== Uncharacterized protein YisT (yisT) in Bacillus subtilis ==

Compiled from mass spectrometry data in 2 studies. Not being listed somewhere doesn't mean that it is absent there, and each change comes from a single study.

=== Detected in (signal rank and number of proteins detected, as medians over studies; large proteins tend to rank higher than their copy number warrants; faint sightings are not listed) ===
• spores; #530 of 1300 (1 study)
• pellicle biofilm; #1200 of 2500 (1 study)

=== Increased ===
• pellicle biofilm of Bacillus subtilis NCIB 3610 | 20 h vs 8 h of biofilm growth | 3.5-fold (n=3)
• pellicle biofilm of Bacillus subtilis NCIB 3610 | 32 h vs 8 h of biofilm growth | 5.4-fold (n=3)